# recN – DNA repair protein RecN in Staphylococcus aureus

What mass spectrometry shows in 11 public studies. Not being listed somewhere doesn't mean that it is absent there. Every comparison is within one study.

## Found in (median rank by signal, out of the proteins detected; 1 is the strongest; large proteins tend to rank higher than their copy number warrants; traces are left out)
- cultured cells; #550 of 1200 (9 studies, middle half 510 to 560)

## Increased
- growth on bovine serum vs growth on BHI, in Staphylococcus aureus JE2 (MRSA) cultures grown on agar: 1.7× (n=5)
- growth in milk vs growth on BHI, in Staphylococcus aureus JE2 (MRSA) cultures grown on agar: 1.7× (n=5)

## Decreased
- crizotinib (0.5x MIC, 1 h) vs untreated, in S. aureus Newman cultured in TSB: 1.6× (n=3)